Transforming growth factor beta activator LRRC33 (NRROS) in Homo sapiens [Q86YC3]

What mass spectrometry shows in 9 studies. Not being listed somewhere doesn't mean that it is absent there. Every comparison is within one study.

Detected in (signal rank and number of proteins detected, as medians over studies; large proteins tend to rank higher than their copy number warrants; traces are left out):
THP-1 cells [#3100 of 5400 (2 studies, 2000 to 4200)]
TEX cells [#3500 of 6800 (1 study)]
OCI-AML2 cells [#4100 of 6100 (1 study)]
KBM-7 cells [#5200 of 7500 (1 study)]
COR-L24 cells [#5700 of 8500 (1 study)]

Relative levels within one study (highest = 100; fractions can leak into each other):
PF-382 cells 100, MOLT-13 cells 84, COG-LL-332h cells 84, PEER cells 83, down to REH cells 20

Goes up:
EBV infection (2 days) vs uninfected [primary B cells isolated from human peripheral blood and cultured]: 2.5× (n=3)
ATP6V1E1 knockdown vs non-targeting control [lysosomes isolated by Lyso-IP from human K562 CRISPRi cells (total lysosomal extract)]: 6.1× (n=3)